**Trypanosoma cruzi Tc00.1047053410923.20 (Retrotransposon hot spot (RHS) protein, putative) [Q4CS11]**

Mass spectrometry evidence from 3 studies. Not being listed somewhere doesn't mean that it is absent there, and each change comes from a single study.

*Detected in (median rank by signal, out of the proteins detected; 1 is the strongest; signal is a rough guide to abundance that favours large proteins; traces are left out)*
* cultured cells | #1100 of 2600 (2 studies, 1100 to 1200)
* cultured cells (Trypanosoma cruzi with Rattus norvegicus) | #1900 of 3100 (1 study)
* epimastigotes | #3300 of 7500 (1 study)

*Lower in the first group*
* metacyclic trypomastigotes vs epimastigotes, in Trypanosoma cruzi Sylvio X10 metacyclic trypomastigotes purified from culture vs Trypanosoma cruzi Sylvio X10 epimastigotes from axenic culture: 2.7x (n=4)
* amastigotes vs epimastigotes, in Trypanosoma cruzi Sylvio X10 amastigotes purified from infected H9-C2 cardiomyocyte cultures vs Trypanosoma cruzi Sylvio X10 epimastigotes from axenic culture: 2.7x (n=4)
* cell-derived trypomastigotes vs epimastigotes, in Trypanosoma cruzi Sylvio X10 cell culture-derived trypomastigotes from infected H9-C2 cardiomyocyte cultures vs Trypanosoma cruzi Sylvio X10 epimastigotes from axenic culture: 3.1x (n=4)